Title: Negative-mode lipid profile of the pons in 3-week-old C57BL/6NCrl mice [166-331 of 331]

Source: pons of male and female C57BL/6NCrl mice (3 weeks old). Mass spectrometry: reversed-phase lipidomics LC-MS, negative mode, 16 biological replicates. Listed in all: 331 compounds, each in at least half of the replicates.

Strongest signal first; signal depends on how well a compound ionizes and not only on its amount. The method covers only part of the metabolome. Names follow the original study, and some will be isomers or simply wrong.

compound	found in
PG 18:1_18:1	16/16
PE 18:0_24:4	16/16
PE O-39:5 or PE P-39:4	16/16
FA 23:0	16/16
PE 20:4_22:4	16/16
PS O-19:0_18:1	16/16
PE 17:0_22:6	16/16
PE 18:1_24:1	16/16
PC 40:4	16/16
FA 20:3	16/16
PI 17:0_20:4	16/16
PE 18:1_18:3	16/16
PE P-39:1 or PE O-39:2	16/16
PE 20:1_20:2 or PE 18:1_22:2	16/16
PE O-42:8 or PE P-42:7	16/16
FA 22:5	16/16
PE O-18:0_16:0	16/16
PG 17:0_18:1	16/16
PI 18:0_20:2	16/16
PE O-32:3 or PE P-32:2	16/16
PE 20:0_20:4	16/16
PS 17:0_18:1	16/16
PE O-37:5 or PE P-37:4	16/16
SM 36:0;O2	16/16
PG 16:0_20:4	16/16
SM 42:3;O2	16/16
PE 16:0_16:0	16/16
PI 20:1_20:4	16/16
PA 18:1_18:1	16/16
PA 18:0_18:1	16/16
FA 17:1	16/16
Cholesterol sulfate	16/16
PS 17:1_18:1	16/16
PI 16:0_20:3	16/16
PE 18:0_20:0	16/16
LPE 20:4	16/16
PE 17:1_20:4	16/16
PI 16:0_20:0	16/16
FA 24:4	16/16
PE O-18:0_22:0	16/16
FA 15:0	16/16
PA 18:0_20:4	16/16
PS 20:1_22:6	16/16
PE O-36:6 or PE P-36:5	16/16
PE O-42:4 or PE P-42:3	16/16
PE O-37:3 or PE P-37:2	16/16
FA 19:0	16/16
PG 16:0_22:6	16/16
PE 18:0_24:5	16/16
LPE 22:4	16/16
FA 22:2	16/16
EPA	16/16
FA 25:0	16/16
PI O-18:0_20:4	16/16
PS 20:4_22:6	16/16
PE 20:0_22:6	16/16
PS 20:4_20:4	16/16
FA 11:0	16/16
PI 18:2_20:4	16/16
FA 21:0	16/16
PE O-35:3 or PE P-35:2	16/16
PE 16:0_16:1	16/16
FA 24:2	16/16
PS 16:0_22:5	14/16
FA 19:1	16/16
LPI 18:0	16/16
PI 14:0_18:2	16/16
PE O-33:2 or PE P-33:1	16/16
PC O-36:2	16/16
PA 16:0_20:4	16/16
PS 22:5_22:6	16/16
PE 17:1_18:1	16/16
PE O-39:1 or PE P-39:0	16/16
FA 24:6	16/16
PG 18:1_20:4	16/16
PG 18:1_22:6	16/16
PG 20:4_22:6	16/16
PG 18:1_18:2	16/16
PA 18:1_20:4	16/16
PE O-22:2_22:4 or PE P-22:1_22:4	16/16
PI 16:0_20:5	16/16
PE O-37:7 or PE P-37:6	16/16
PE O-37:1 or PE P-37:0	16/16
PI O-16:0_20:4	16/16
PS O-18:1_22:6 or PS P-18:0_22:6	16/16
PE 34:3	16/16
PI 17:0_22:6	16/16
PI O-16:0_22:6	16/16
PS O-16:1_18:1 or PS P-16:0_18:1	16/16
PI 19:0_20:4	16/16
PI 20:3_20:4	16/16
SM 41:2	16/16
PI 34:3	16/16
Linolenic acid	16/16
PI 20:4_20:4	16/16
PE 23:0_18:1	16/16
FA 22:3	16/16
Montanic acid	16/16
Cer 34:0;O2	16/16
PI O-18:1_20:4 or PI P-18:0_20:4	16/16
Physeteric acid	16/16
PS 41:6	16/16
PI 18:0_22:5	16/16
PI O-18:2_20:4 or PI P-18:1_20:4	16/16
PI 36:2	16/16
FA 13:0	16/16
FA 26:2	15/16
PE 19:0_20:4	16/16
PE O-17:0_22:6	16/16
PG 20:4_20:4	16/16
PC O-36:4	15/16
PI 20:4_22:6	16/16
PE 36:0	16/16
PG 16:0_17:0	16/16
FA 24:5	16/16
PC O-36:5	16/16
PI 18:0_20:1	15/16
FA 21:1	16/16
Cer 40:1;O2	16/16
FA 36:0	8/16
PI 36:3	16/16
FA 28:0	8/16
PG 16:1_18:1	16/16
FAHFA 18:3/9:0	16/16
LPG 18:1	16/16
FA 32:0	9/16
PG 22:5_22:6	16/16
PE O-16:0_16:1	15/16
FA 36:4	16/16
PE 14:0_22:6	16/16
Cer 34:2;O2	15/16
FA 38:0	8/16
PE 38:2	16/16
PE 18:1_19:1	16/16
LPS 18:0	16/16
FA 15:1	16/16
Cer 32:1;O2	16/16
PE O-38:8 or PE P-38:7	16/16
PE 38:4	16/16
PG 22:4_22:6	16/16
LPI 20:4	16/16
PE 34:2	16/16
Cer 33:1;O2	16/16
FA 16:2	16/16
FA 16:3	16/16
SM 37:1;O2	16/16
FA 16:4	16/16
FA 18:5	16/16
FAHFA 18:0/9:0	10/16
LPS 22:6	16/16
LPE 22:5	16/16
FAHFA 16:0/9:0	8/16
LPI 16:0	16/16
PS O-16:0_22:6	16/16
PC O-42:6 or PC P-42:5	12/16
LPG 22:6	15/16
LPS 18:1	16/16
PC O-36:3	14/16
FAHFA 16:0/2:0	15/16
FAHFA 9:0/9:0	16/16
FA 26:5	12/16
PC O-38:4	9/16
FAHFA 18:2/9:0	16/16
LPE 14:0	9/16
LPI 22:6	8/16
FA 18:4	10/16